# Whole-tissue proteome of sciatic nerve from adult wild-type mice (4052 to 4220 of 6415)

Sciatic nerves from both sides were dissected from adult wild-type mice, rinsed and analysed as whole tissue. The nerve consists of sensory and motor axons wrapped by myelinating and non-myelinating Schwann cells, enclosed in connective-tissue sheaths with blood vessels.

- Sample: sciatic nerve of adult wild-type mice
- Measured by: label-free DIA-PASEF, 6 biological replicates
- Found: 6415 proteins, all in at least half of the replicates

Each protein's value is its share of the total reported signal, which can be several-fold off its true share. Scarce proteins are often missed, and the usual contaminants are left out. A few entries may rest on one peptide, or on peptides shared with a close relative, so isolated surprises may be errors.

{"Rank": 4052, "Gene": "Sipa1", "Accession": "P46062", "Description": "Signal-induced proliferation-associated protein 1", "Amount (ppm)": 19, "Detected in": "6/6"}
{"Rank": 4053, "Gene": "Commd9", "Accession": "Q8K2Q0", "Description": "COMM domain-containing protein 9", "Amount (ppm)": 19, "Detected in": "6/6"}
{"Rank": 4054, "Gene": "Pqbp1", "Accession": "Q91VJ5", "Description": "Polyglutamine-binding protein 1", "Amount (ppm)": 19, "Detected in": "5/6"}
{"Rank": 4055, "Gene": "Gusb", "Accession": "P12265", "Description": "Beta-glucuronidase", "Amount (ppm)": 19, "Detected in": "6/6"}
{"Rank": 4056, "Gene": "Acsl5", "Accession": "Q8JZR0", "Description": "Long-chain-fatty-acid--CoA ligase 5", "Amount (ppm)": 19, "Detected in": "6/6"}
{"Rank": 4057, "Gene": "Sf3a2", "Accession": "Q62203", "Description": "Splicing factor 3A subunit 2", "Amount (ppm)": 19, "Detected in": "6/6"}
{"Rank": 4058, "Gene": "Cdc5l", "Accession": "Q6A068", "Description": "Cell division cycle 5-like protein", "Amount (ppm)": 19, "Detected in": "6/6"}
{"Rank": 4059, "Gene": "Acsf3", "Accession": "Q3URE1", "Description": "Malonate--CoA ligase ACSF3, mitochondrial", "Amount (ppm)": 19, "Detected in": "6/6"}
{"Rank": 4060, "Gene": "Gtpbp4", "Accession": "Q99ME9", "Description": "GTP-binding protein 4", "Amount (ppm)": 19, "Detected in": "6/6"}
{"Rank": 4061, "Gene": "Rnf126", "Accession": "Q91YL2", "Description": "E3 ubiquitin-protein ligase RNF126", "Amount (ppm)": 19, "Detected in": "6/6"}
{"Rank": 4062, "Gene": "Rab22a", "Accession": "P35285", "Description": "Ras-related protein Rab-22A", "Amount (ppm)": 19, "Detected in": "6/6"}
{"Rank": 4063, "Gene": "Erbb3", "Accession": "Q61526", "Description": "Receptor tyrosine-protein kinase erbB-3", "Amount (ppm)": 19, "Detected in": "6/6"}
{"Rank": 4064, "Gene": "Commd2", "Accession": "Q8BXC6", "Description": "COMM domain-containing protein 2", "Amount (ppm)": 19, "Detected in": "6/6"}
{"Rank": 4065, "Gene": "Pitpnm2", "Accession": "Q6ZPQ6", "Description": "Membrane-associated phosphatidylinositol transfer protein 2", "Amount (ppm)": 19, "Detected in": "6/6"}
{"Rank": 4066, "Gene": "Cyp4b1", "Accession": "Q64462", "Description": "Cytochrome P450 4B1", "Amount (ppm)": 19, "Detected in": "6/6"}
{"Rank": 4067, "Gene": "Wdr5", "Accession": "P61965", "Description": "WD repeat-containing protein 5", "Amount (ppm)": 19, "Detected in": "6/6"}
{"Rank": 4068, "Gene": "Pla2g7", "Accession": "Q60963", "Description": "Platelet-activating factor acetylhydrolase", "Amount (ppm)": 19, "Detected in": "6/6"}
{"Rank": 4069, "Gene": "Igf2r", "Accession": "Q07113", "Description": "Cation-independent mannose-6-phosphate receptor", "Amount (ppm)": 19, "Detected in": "6/6"}
{"Rank": 4070, "Gene": "Ppp6r3", "Accession": "Q922D4", "Description": "Serine/threonine-protein phosphatase 6 regulatory subunit 3", "Amount (ppm)": 19, "Detected in": "6/6"}
{"Rank": 4071, "Gene": "Retreg3", "Accession": "Q9CQV4", "Description": "Reticulophagy regulator 3", "Amount (ppm)": 19, "Detected in": "6/6"}
{"Rank": 4072, "Gene": "Nfix", "Accession": "P70257", "Description": "Nuclear factor 1 X-type", "Amount (ppm)": 19, "Detected in": "6/6"}
{"Rank": 4073, "Gene": "Selenot", "Accession": "P62342", "Description": "Thioredoxin reductase-like selenoprotein T", "Amount (ppm)": 19, "Detected in": "6/6"}
{"Rank": 4074, "Gene": "Lpl", "Accession": "P11152", "Description": "Lipoprotein lipase", "Amount (ppm)": 19, "Detected in": "6/6"}
{"Rank": 4075, "Gene": "Cnih4", "Accession": "Q9CX13", "Description": "Protein cornichon homolog 4", "Amount (ppm)": 19, "Detected in": "4/6"}
{"Rank": 4076, "Gene": "Parvb", "Accession": "Q9ES46", "Description": "Beta-parvin", "Amount (ppm)": 19, "Detected in": "6/6"}
{"Rank": 4077, "Gene": "Ubxn7", "Accession": "Q6P5G6", "Description": "UBX domain-containing protein 7", "Amount (ppm)": 19, "Detected in": "6/6"}
{"Rank": 4078, "Gene": "Abhd6", "Accession": "Q8R2Y0", "Description": "Monoacylglycerol lipase ABHD6", "Amount (ppm)": 19, "Detected in": "6/6"}
{"Rank": 4079, "Gene": "Thumpd1", "Accession": "Q99J36", "Description": "THUMP domain-containing protein 1", "Amount (ppm)": 19, "Detected in": "6/6"}
{"Rank": 4080, "Gene": "Adam9", "Accession": "Q61072", "Description": "Disintegrin and metalloproteinase domain-containing protein 9", "Amount (ppm)": 19, "Detected in": "6/6"}
{"Rank": 4081, "Gene": "Rbm8a", "Accession": "Q9CWZ3", "Description": "RNA-binding protein 8A", "Amount (ppm)": 19, "Detected in": "6/6"}
{"Rank": 4082, "Gene": "Ankrd13a", "Accession": "Q80UP5", "Description": "Ankyrin repeat domain-containing protein 13A", "Amount (ppm)": 19, "Detected in": "6/6"}
{"Rank": 4083, "Gene": "Larp7", "Accession": "Q05CL8", "Description": "La-related protein 7", "Amount (ppm)": 19, "Detected in": "6/6"}
{"Rank": 4084, "Gene": "Efnb3", "Accession": "O35393", "Description": "Ephrin-B3", "Amount (ppm)": 19, "Detected in": "6/6"}
{"Rank": 4085, "Gene": "Scyl1", "Accession": "Q9EQC5", "Description": "N-terminal kinase-like protein", "Amount (ppm)": 19, "Detected in": "6/6"}
{"Rank": 4086, "Gene": "Timm29", "Accession": "Q8BGX2", "Description": "Mitochondrial import inner membrane translocase subunit Tim29", "Amount (ppm)": 19, "Detected in": "6/6"}
{"Rank": 4087, "Gene": "Mcur1", "Accession": "Q9CXD6", "Description": "Mitochondrial calcium uniporter regulator 1", "Amount (ppm)": 19, "Detected in": "6/6"}
{"Rank": 4088, "Gene": "Gfer", "Accession": "P56213", "Description": "FAD-linked sulfhydryl oxidase ALR", "Amount (ppm)": 19, "Detected in": "6/6"}
{"Rank": 4089, "Gene": "Prkra", "Accession": "Q9WTX2", "Description": "Interferon-inducible double-stranded RNA-dependent protein kinase activator A", "Amount (ppm)": 19, "Detected in": "6/6"}
{"Rank": 4090, "Gene": "Gm5571", "Accession": "Gm5571", "Description": "", "Amount (ppm)": 19, "Detected in": "6/6"}
{"Rank": 4091, "Gene": "Rnf25", "Accession": "Q9QZR0", "Description": "E3 ubiquitin-protein ligase RNF25", "Amount (ppm)": 19, "Detected in": "6/6"}
{"Rank": 4092, "Gene": "Nmi", "Accession": "O35309", "Description": "N-myc-interactor", "Amount (ppm)": 19, "Detected in": "6/6"}
{"Rank": 4093, "Gene": "Lysmd2", "Accession": "Q9D7V2", "Description": "LysM and putative peptidoglycan-binding domain-containing protein 2", "Amount (ppm)": 19, "Detected in": "6/6"}
{"Rank": 4094, "Gene": "Txnl4a", "Accession": "P83877", "Description": "Thioredoxin-like protein 4A", "Amount (ppm)": 19, "Detected in": "6/6"}
{"Rank": 4095, "Gene": "Wdr61", "Accession": "Wdr61", "Description": "", "Amount (ppm)": 19, "Detected in": "6/6"}
{"Rank": 4096, "Gene": "Epb41l5", "Accession": "Q8BGS1", "Description": "Band 4.1-like protein 5", "Amount (ppm)": 19, "Detected in": "6/6"}
{"Rank": 4097, "Gene": "Becn1", "Accession": "O88597", "Description": "Beclin-1", "Amount (ppm)": 19, "Detected in": "6/6"}
{"Rank": 4098, "Gene": "Traf2", "Accession": "P39429", "Description": "TNF receptor-associated factor 2", "Amount (ppm)": 19, "Detected in": "6/6"}
{"Rank": 4099, "Gene": "Mmgt1", "Accession": "Q8K273", "Description": "ER membrane protein complex subunit 5", "Amount (ppm)": 19, "Detected in": "5/6"}
{"Rank": 4100, "Gene": "Dock6", "Accession": "Q8VDR9", "Description": "Dedicator of cytokinesis protein 6", "Amount (ppm)": 19, "Detected in": "6/6"}
{"Rank": 4101, "Gene": "Mtnd1", "Accession": "P03888", "Description": "NADH-ubiquinone oxidoreductase chain 1", "Amount (ppm)": 19, "Detected in": "6/6"}
{"Rank": 4102, "Gene": "Rbms2", "Accession": "Q8VC70", "Description": "RNA-binding motif, single-stranded-interacting protein 2", "Amount (ppm)": 19, "Detected in": "6/6"}
{"Rank": 4103, "Gene": "Apbb1", "Accession": "Q9QXJ1", "Description": "Amyloid beta precursor protein binding family B member 1", "Amount (ppm)": 19, "Detected in": "6/6"}
{"Rank": 4104, "Gene": "Braf", "Accession": "P28028", "Description": "Serine/threonine-protein kinase B-raf", "Amount (ppm)": 19, "Detected in": "6/6"}
{"Rank": 4105, "Gene": "Xrcc6", "Accession": "P23475", "Description": "X-ray repair cross-complementing protein 6", "Amount (ppm)": 19, "Detected in": "6/6"}
{"Rank": 4106, "Gene": "Trim16", "Accession": "Q99PP9", "Description": "Tripartite motif-containing protein 16", "Amount (ppm)": 19, "Detected in": "6/6"}
{"Rank": 4107, "Gene": "Nkain2", "Accession": "Q4PNJ2", "Description": "Sodium/potassium-transporting ATPase subunit beta-1-interacting protein 2", "Amount (ppm)": 19, "Detected in": "6/6"}
{"Rank": 4108, "Gene": "Cdc16", "Accession": "Q8R349", "Description": "Cell division cycle protein 16 homolog", "Amount (ppm)": 19, "Detected in": "6/6"}
{"Rank": 4109, "Gene": "Rhobtb3", "Accession": "Q9CTN4", "Description": "Rho-related BTB domain-containing protein 3", "Amount (ppm)": 19, "Detected in": "6/6"}
{"Rank": 4110, "Gene": "Lsm6", "Accession": "P62313", "Description": "U6 snRNA-associated Sm-like protein LSm6", "Amount (ppm)": 19, "Detected in": "6/6"}
{"Rank": 4111, "Gene": "Plscr1", "Accession": "Q9JJ00", "Description": "Phospholipid scramblase 1", "Amount (ppm)": 19, "Detected in": "6/6"}
{"Rank": 4112, "Gene": "Sepsecs", "Accession": "Q6P6M7", "Description": "O-phosphoseryl-tRNA(Sec) selenium transferase", "Amount (ppm)": 19, "Detected in": "6/6"}
{"Rank": 4113, "Gene": "Ppp6r2", "Accession": "Q8R3Q2", "Description": "Serine/threonine-protein phosphatase 6 regulatory subunit 2", "Amount (ppm)": 19, "Detected in": "6/6"}
{"Rank": 4114, "Gene": "Lman2l", "Accession": "P59481", "Description": "VIP36-like protein", "Amount (ppm)": 19, "Detected in": "6/6"}
{"Rank": 4115, "Gene": "Trpc4", "Accession": "Q9QUQ5", "Description": "Short transient receptor potential channel 4", "Amount (ppm)": 19, "Detected in": "3/6"}
{"Rank": 4116, "Gene": "Syngr1", "Accession": "O55100", "Description": "Synaptogyrin-1", "Amount (ppm)": 19, "Detected in": "6/6"}
{"Rank": 4117, "Gene": "Arl5a", "Accession": "Q80ZU0", "Description": "ADP-ribosylation factor-like protein 5A", "Amount (ppm)": 19, "Detected in": "6/6"}
{"Rank": 4118, "Gene": "Ctnnbl1", "Accession": "Q9CWL8", "Description": "Beta-catenin-like protein 1", "Amount (ppm)": 19, "Detected in": "6/6"}
{"Rank": 4119, "Gene": "Ankmy2", "Accession": "Q3TPE9", "Description": "Ankyrin repeat and MYND domain-containing protein 2", "Amount (ppm)": 19, "Detected in": "6/6"}
{"Rank": 4120, "Gene": "Nipbl", "Accession": "Q6KCD5", "Description": "Nipped-B-like protein", "Amount (ppm)": 19, "Detected in": "6/6"}
{"Rank": 4121, "Gene": "Commd1", "Accession": "Q8K4M5", "Description": "COMM domain-containing protein 1", "Amount (ppm)": 19, "Detected in": "6/6"}
{"Rank": 4122, "Gene": "Evc2", "Accession": "Q8K1G2", "Description": "Limbin", "Amount (ppm)": 19, "Detected in": "6/6"}
{"Rank": 4123, "Gene": "Lrrc8c", "Accession": "Q8R502", "Description": "Volume-regulated anion channel subunit LRRC8C", "Amount (ppm)": 19, "Detected in": "6/6"}
{"Rank": 4124, "Gene": "Pcnx3", "Accession": "Q8VI59", "Description": "Pecanex-like protein 3", "Amount (ppm)": 19, "Detected in": "6/6"}
{"Rank": 4125, "Gene": "Nek3", "Accession": "Q9R0A5", "Description": "Serine/threonine-protein kinase Nek3", "Amount (ppm)": 19, "Detected in": "6/6"}
{"Rank": 4126, "Gene": "Optn", "Accession": "Q8K3K8", "Description": "Optineurin", "Amount (ppm)": 19, "Detected in": "6/6"}
{"Rank": 4127, "Gene": "Kif19", "Accession": "Q99PT9", "Description": "Kinesin-like protein KIF19", "Amount (ppm)": 19, "Detected in": "6/6"}
{"Rank": 4128, "Gene": "Ankrd44", "Accession": "B2RXR6", "Description": "Serine/threonine-protein phosphatase 6 regulatory ankyrin repeat subunit B", "Amount (ppm)": 19, "Detected in": "6/6"}
{"Rank": 4129, "Gene": "H2-Eb1", "Accession": "H2-Eb1", "Description": "", "Amount (ppm)": 19, "Detected in": "6/6"}
{"Rank": 4130, "Gene": "Man2b2", "Accession": "O54782", "Description": "Epididymis-specific alpha-mannosidase", "Amount (ppm)": 19, "Detected in": "6/6"}
{"Rank": 4131, "Gene": "Map3k4", "Accession": "O08648", "Description": "Mitogen-activated protein kinase kinase kinase 4", "Amount (ppm)": 19, "Detected in": "6/6"}
{"Rank": 4132, "Gene": "Pomgnt2", "Accession": "Q8BW41", "Description": "Protein O-linked-mannose beta-1,4-N-acetylglucosaminyltransferase 2", "Amount (ppm)": 19, "Detected in": "6/6"}
{"Rank": 4133, "Gene": "Setd3", "Accession": "Q91WC0", "Description": "Actin-histidine N-methyltransferase", "Amount (ppm)": 19, "Detected in": "6/6"}
{"Rank": 4134, "Gene": "Agpat5", "Accession": "Q9D1E8", "Description": "1-acyl-sn-glycerol-3-phosphate acyltransferase epsilon", "Amount (ppm)": 19, "Detected in": "6/6"}
{"Rank": 4135, "Gene": "Rpl22l1", "Accession": "Q9D7S7", "Description": "Ribosomal protein eL22-like 1", "Amount (ppm)": 19, "Detected in": "6/6"}
{"Rank": 4136, "Gene": "Nudt12", "Accession": "Q9DCN1", "Description": "NAD-capped RNA hydrolase NUDT12", "Amount (ppm)": 19, "Detected in": "6/6"}
{"Rank": 4137, "Gene": "Insr", "Accession": "P15208", "Description": "Insulin receptor", "Amount (ppm)": 19, "Detected in": "6/6"}
{"Rank": 4138, "Gene": "Nubp2", "Accession": "Q9R061", "Description": "Cytosolic Fe-S cluster assembly factor NUBP2", "Amount (ppm)": 19, "Detected in": "6/6"}
{"Rank": 4139, "Gene": "Tecpr1", "Accession": "Q80VP0", "Description": "Tectonin beta-propeller repeat-containing protein 1", "Amount (ppm)": 19, "Detected in": "6/6"}
{"Rank": 4140, "Gene": "Vac14", "Accession": "Q80WQ2", "Description": "Protein VAC14 homolog", "Amount (ppm)": 19, "Detected in": "6/6"}
{"Rank": 4141, "Gene": "Hps1", "Accession": "O08983", "Description": "BLOC-3 complex member HPS1", "Amount (ppm)": 19, "Detected in": "6/6"}
{"Rank": 4142, "Gene": "Dab2ip", "Accession": "Q3UHC7", "Description": "Disabled homolog 2-interacting protein", "Amount (ppm)": 19, "Detected in": "6/6"}
{"Rank": 4143, "Gene": "Rptor", "Accession": "Q8K4Q0", "Description": "Regulatory-associated protein of mTOR", "Amount (ppm)": 19, "Detected in": "6/6"}
{"Rank": 4144, "Gene": "Crtap", "Accession": "Q9CYD3", "Description": "Cartilage-associated protein", "Amount (ppm)": 19, "Detected in": "6/6"}
{"Rank": 4145, "Gene": "Rph3a", "Accession": "P47708", "Description": "Rabphilin-3A", "Amount (ppm)": 19, "Detected in": "6/6"}
{"Rank": 4146, "Gene": "Hccs", "Accession": "P53702", "Description": "Holocytochrome c-type synthase", "Amount (ppm)": 19, "Detected in": "6/6"}
{"Rank": 4147, "Gene": "Pkn2", "Accession": "Q8BWW9", "Description": "Serine/threonine-protein kinase N2", "Amount (ppm)": 19, "Detected in": "6/6"}
{"Rank": 4148, "Gene": "Slc25a51", "Accession": "Q5HZI9", "Description": "Mitochondrial nicotinamide adenine dinucleotide transporter SLC25A51", "Amount (ppm)": 19, "Detected in": "6/6"}
{"Rank": 4149, "Gene": "Chac2", "Accession": "Q9CQG1", "Description": "Putative glutathione-specific gamma-glutamylcyclotransferase 2", "Amount (ppm)": 19, "Detected in": "6/6"}
{"Rank": 4150, "Gene": "Lsm1", "Accession": "Q8VC85", "Description": "U6 snRNA-associated Sm-like protein LSm1", "Amount (ppm)": 19, "Detected in": "6/6"}
{"Rank": 4151, "Gene": "Ggh", "Accession": "Q9Z0L8", "Description": "Gamma-glutamyl hydrolase", "Amount (ppm)": 19, "Detected in": "6/6"}
{"Rank": 4152, "Gene": "Map3k20", "Accession": "Q9ESL4", "Description": "Mitogen-activated protein kinase kinase kinase 20", "Amount (ppm)": 19, "Detected in": "6/6"}
{"Rank": 4153, "Gene": "Gpx8", "Accession": "Q9D7B7", "Description": "Probable glutathione peroxidase 8", "Amount (ppm)": 19, "Detected in": "6/6"}
{"Rank": 4154, "Gene": "Ppp2cb", "Accession": "P62715", "Description": "Serine/threonine-protein phosphatase 2A catalytic subunit beta isoform", "Amount (ppm)": 19, "Detected in": "5/6"}
{"Rank": 4155, "Gene": "Retn", "Accession": "Q99P87", "Description": "Resistin", "Amount (ppm)": 19, "Detected in": "6/6"}
{"Rank": 4156, "Gene": "Arfgef3", "Accession": "Q3UGY8", "Description": "Brefeldin A-inhibited guanine nucleotide-exchange protein 3", "Amount (ppm)": 19, "Detected in": "6/6"}
{"Rank": 4157, "Gene": "Micall2", "Accession": "Q3TN34", "Description": "MICAL-like protein 2", "Amount (ppm)": 19, "Detected in": "6/6"}
{"Rank": 4158, "Gene": "Carmil2", "Accession": "Q3V3V9", "Description": "Capping protein, Arp2/3 and myosin-I linker protein 2", "Amount (ppm)": 19, "Detected in": "6/6"}
{"Rank": 4159, "Gene": "Mrps15", "Accession": "Q9DC71", "Description": "Small ribosomal subunit protein uS15m", "Amount (ppm)": 18, "Detected in": "6/6"}
{"Rank": 4160, "Gene": "Chp2", "Accession": "Q9D869", "Description": "Calcineurin B homologous protein 2", "Amount (ppm)": 18, "Detected in": "6/6"}
{"Rank": 4161, "Gene": "Thoc1", "Accession": "Q8R3N6", "Description": "THO complex subunit 1", "Amount (ppm)": 18, "Detected in": "6/6"}
{"Rank": 4162, "Gene": "C1qtnf5", "Accession": "Q8K479", "Description": "Complement C1q tumor necrosis factor-related protein 5", "Amount (ppm)": 18, "Detected in": "6/6"}
{"Rank": 4163, "Gene": "Armc8", "Accession": "Q9DBR3", "Description": "Armadillo repeat-containing protein 8", "Amount (ppm)": 18, "Detected in": "6/6"}
{"Rank": 4164, "Gene": "Pglyrp2", "Accession": "Q8VCS0", "Description": "N-acetylmuramoyl-L-alanine amidase", "Amount (ppm)": 18, "Detected in": "6/6"}
{"Rank": 4165, "Gene": "Glmn", "Accession": "Q8BZM1", "Description": "Glomulin", "Amount (ppm)": 18, "Detected in": "6/6"}
{"Rank": 4166, "Gene": "Ap3s2", "Accession": "Q8BSZ2", "Description": "AP-3 complex subunit sigma-2", "Amount (ppm)": 18, "Detected in": "6/6"}
{"Rank": 4167, "Gene": "Pdpn", "Accession": "Q62011", "Description": "Podoplanin", "Amount (ppm)": 18, "Detected in": "6/6"}
{"Rank": 4168, "Gene": "Xrn1", "Accession": "P97789", "Description": "5'-3' exoribonuclease 1", "Amount (ppm)": 18, "Detected in": "6/6"}
{"Rank": 4169, "Gene": "Emc4", "Accession": "Q9CZX9", "Description": "ER membrane protein complex subunit 4", "Amount (ppm)": 18, "Detected in": "6/6"}
{"Rank": 4170, "Gene": "Slc27a3", "Accession": "O88561", "Description": "Long-chain fatty acid transport protein 3", "Amount (ppm)": 18, "Detected in": "6/6"}
{"Rank": 4171, "Gene": "Ndufaf4", "Accession": "Q9D1H6", "Description": "NADH dehydrogenase [ubiquinone] 1 alpha subcomplex assembly factor 4", "Amount (ppm)": 18, "Detected in": "6/6"}
{"Rank": 4172, "Gene": "Galnt16", "Accession": "Q9JJ61", "Description": "Polypeptide N-acetylgalactosaminyltransferase 16", "Amount (ppm)": 18, "Detected in": "6/6"}
{"Rank": 4173, "Gene": "Cirbp", "Accession": "P60824", "Description": "Cold-inducible RNA-binding protein", "Amount (ppm)": 18, "Detected in": "6/6"}
{"Rank": 4174, "Gene": "Capn7", "Accession": "Q9R1S8", "Description": "Calpain-7", "Amount (ppm)": 18, "Detected in": "6/6"}
{"Rank": 4175, "Gene": "Otud7a/Otud7b", "Accession": "Q8R554", "Description": "OTU domain-containing protein 7A", "Amount (ppm)": 18, "Detected in": "6/6"}
{"Rank": 4176, "Gene": "Ttc27", "Accession": "Q8CD92", "Description": "Tetratricopeptide repeat protein 27", "Amount (ppm)": 18, "Detected in": "6/6"}
{"Rank": 4177, "Gene": "Mill2", "Accession": "Q8HWE5", "Description": "MHC class I-like protein MILL2", "Amount (ppm)": 18, "Detected in": "6/6"}
{"Rank": 4178, "Gene": "Ca4", "Accession": "Q64444", "Description": "Carbonic anhydrase 4", "Amount (ppm)": 18, "Detected in": "6/6"}
{"Rank": 4179, "Gene": "Tars3", "Accession": "Q8BLY2", "Description": "Threonine--tRNA ligase 2, cytoplasmic", "Amount (ppm)": 18, "Detected in": "6/6"}
{"Rank": 4180, "Gene": "C1qa", "Accession": "P98086", "Description": "Complement C1q subcomponent subunit A", "Amount (ppm)": 18, "Detected in": "6/6"}
{"Rank": 4181, "Gene": "Frmd4a", "Accession": "Q8BIE6", "Description": "FERM domain-containing protein 4A", "Amount (ppm)": 18, "Detected in": "6/6"}
{"Rank": 4182, "Gene": "Stx1a", "Accession": "O35526", "Description": "Syntaxin-1A", "Amount (ppm)": 18, "Detected in": "6/6"}
{"Rank": 4183, "Gene": "Krt19", "Accession": "P19001", "Description": "Keratin, type I cytoskeletal 19", "Amount (ppm)": 18, "Detected in": "6/6"}
{"Rank": 4184, "Gene": "Cyp2f2", "Accession": "P33267", "Description": "Cytochrome P450 2F2", "Amount (ppm)": 18, "Detected in": "6/6"}
{"Rank": 4185, "Gene": "Rnf123", "Accession": "Q5XPI3", "Description": "E3 ubiquitin-protein ligase RNF123", "Amount (ppm)": 18, "Detected in": "6/6"}
{"Rank": 4186, "Gene": "Xylb", "Accession": "Q3TNA1", "Description": "Xylulose kinase", "Amount (ppm)": 18, "Detected in": "6/6"}
{"Rank": 4187, "Gene": "C5ar1", "Accession": "P30993", "Description": "C5a anaphylatoxin chemotactic receptor 1", "Amount (ppm)": 18, "Detected in": "6/6"}
{"Rank": 4188, "Gene": "Nubp1", "Accession": "Q9R060", "Description": "Cytosolic Fe-S cluster assembly factor NUBP1", "Amount (ppm)": 18, "Detected in": "6/6"}
{"Rank": 4189, "Gene": "Rpa2", "Accession": "Q62193", "Description": "Replication protein A 32 kDa subunit", "Amount (ppm)": 18, "Detected in": "6/6"}
{"Rank": 4190, "Gene": "Tpmt", "Accession": "O55060", "Description": "Thiopurine S-methyltransferase", "Amount (ppm)": 18, "Detected in": "6/6"}
{"Rank": 4191, "Gene": "Hscb", "Accession": "Q8K3A0", "Description": "Iron-sulfur cluster co-chaperone protein HscB", "Amount (ppm)": 18, "Detected in": "6/6"}
{"Rank": 4192, "Gene": "Cpox", "Accession": "P36552", "Description": "Oxygen-dependent coproporphyrinogen-III oxidase, mitochondrial", "Amount (ppm)": 18, "Detected in": "6/6"}
{"Rank": 4193, "Gene": "Ubac1", "Accession": "Q8VDI7", "Description": "Ubiquitin-associated domain-containing protein 1", "Amount (ppm)": 18, "Detected in": "6/6"}
{"Rank": 4194, "Gene": "Sat2", "Accession": "Q6P8J2", "Description": "Thialysine N-epsilon-acetyltransferase", "Amount (ppm)": 18, "Detected in": "6/6"}
{"Rank": 4195, "Gene": "Ttc39c", "Accession": "Q8VE09", "Description": "Tetratricopeptide repeat protein 39C", "Amount (ppm)": 18, "Detected in": "6/6"}
{"Rank": 4196, "Gene": "Spryd7", "Accession": "Q3TFQ1", "Description": "SPRY domain-containing protein 7", "Amount (ppm)": 18, "Detected in": "6/6"}
{"Rank": 4197, "Gene": "Zfyve27", "Accession": "Q3TXX3", "Description": "Protrudin", "Amount (ppm)": 18, "Detected in": "6/6"}
{"Rank": 4198, "Gene": "Ankrd46", "Accession": "Q8BTZ5", "Description": "Ankyrin repeat domain-containing protein 46", "Amount (ppm)": 18, "Detected in": "6/6"}
{"Rank": 4199, "Gene": "Katnal1", "Accession": "Q8K0T4", "Description": "Katanin p60 ATPase-containing subunit A-like 1", "Amount (ppm)": 18, "Detected in": "6/6"}
{"Rank": 4200, "Gene": "Cluh", "Accession": "Q5SW19", "Description": "Clustered mitochondria protein homolog", "Amount (ppm)": 18, "Detected in": "6/6"}
{"Rank": 4201, "Gene": "Ano8", "Accession": "Q6PB70", "Description": "Anoctamin-8", "Amount (ppm)": 18, "Detected in": "6/6"}
{"Rank": 4202, "Gene": "Elp2", "Accession": "Q91WG4", "Description": "Elongator complex protein 2", "Amount (ppm)": 18, "Detected in": "6/6"}
{"Rank": 4203, "Gene": "Nfatc1", "Accession": "O88942", "Description": "Nuclear factor of activated T-cells, cytoplasmic 1", "Amount (ppm)": 18, "Detected in": "6/6"}
{"Rank": 4204, "Gene": "Cox20", "Accession": "Q9D7J4", "Description": "Cytochrome c oxidase assembly protein COX20, mitochondrial", "Amount (ppm)": 18, "Detected in": "6/6"}
{"Rank": 4205, "Gene": "Lamp5", "Accession": "Q9D387", "Description": "Lysosome-associated membrane glycoprotein 5", "Amount (ppm)": 18, "Detected in": "4/6"}
{"Rank": 4206, "Gene": "Sart3", "Accession": "Q9JLI8", "Description": "Spliceosome associated factor 3, U4/U6 recycling protein", "Amount (ppm)": 18, "Detected in": "6/6"}
{"Rank": 4207, "Gene": "Serpine2", "Accession": "Q07235", "Description": "Glia-derived nexin", "Amount (ppm)": 18, "Detected in": "6/6"}
{"Rank": 4208, "Gene": "Rhot2", "Accession": "Q8JZN7", "Description": "Mitochondrial Rho GTPase 2", "Amount (ppm)": 18, "Detected in": "6/6"}
{"Rank": 4209, "Gene": "L3hypdh", "Accession": "Q9CXA2", "Description": "Trans-L-3-hydroxyproline dehydratase", "Amount (ppm)": 18, "Detected in": "6/6"}
{"Rank": 4210, "Gene": "Tmem63a", "Accession": "Q91YT8", "Description": "Mechanosensitive cation channel TMEM63A", "Amount (ppm)": 18, "Detected in": "6/6"}
{"Rank": 4211, "Gene": "Rilpl1", "Accession": "Q9JJC6", "Description": "RILP-like protein 1", "Amount (ppm)": 18, "Detected in": "6/6"}
{"Rank": 4212, "Gene": "Nup88", "Accession": "Q8CEC0", "Description": "Nuclear pore complex protein Nup88", "Amount (ppm)": 18, "Detected in": "6/6"}
{"Rank": 4213, "Gene": "Iws1", "Accession": "Q8C1D8", "Description": "Protein IWS1 homolog", "Amount (ppm)": 18, "Detected in": "6/6"}
{"Rank": 4214, "Gene": "Stx2", "Accession": "Q00262", "Description": "Syntaxin-2", "Amount (ppm)": 18, "Detected in": "6/6"}
{"Rank": 4215, "Gene": "Myo7a", "Accession": "P97479", "Description": "Unconventional myosin-VIIa", "Amount (ppm)": 18, "Detected in": "6/6"}
{"Rank": 4216, "Gene": "Vps37a", "Accession": "Q8CHS8", "Description": "Vacuolar protein sorting-associated protein 37A", "Amount (ppm)": 18, "Detected in": "6/6"}
{"Rank": 4217, "Gene": "Dpp9", "Accession": "Q8BVG4", "Description": "Dipeptidyl peptidase 9", "Amount (ppm)": 18, "Detected in": "6/6"}
{"Rank": 4218, "Gene": "Srpx", "Accession": "Q9R0M3", "Description": "Sushi-repeat-containing protein SRPX", "Amount (ppm)": 18, "Detected in": "6/6"}
{"Rank": 4219, "Gene": "Mrpl49", "Accession": "Q9CQ40", "Description": "Large ribosomal subunit protein mL49", "Amount (ppm)": 18, "Detected in": "6/6"}
{"Rank": 4220, "Gene": "Sf3b4", "Accession": "Q8QZY9", "Description": "Splicing factor 3B subunit 4", "Amount (ppm)": 18, "Detected in": "4/6"}